**PA14_43870 Biotin protein ligase C-terminal domain-containing protein in Pseudomonas aeruginosa**

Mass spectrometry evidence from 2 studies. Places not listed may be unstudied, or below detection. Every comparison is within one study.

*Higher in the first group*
  nutrient-replete growth vs 48 h nitrogen starvation [Pseudomonas aeruginosa UCBPP-PA14 cells in MOPS minimal medium]: 4.1× (n=4)

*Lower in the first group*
  3 h vs 1 h of growth [Pseudomonas aeruginosa PA14 liquid cultures]: 3× (n=4)
  6 h vs 1 h of growth [Pseudomonas aeruginosa PA14 liquid cultures]: 4.1× (n=4)
  10 h vs 1 h of growth [Pseudomonas aeruginosa PA14 liquid cultures]: 7.3× (n=4)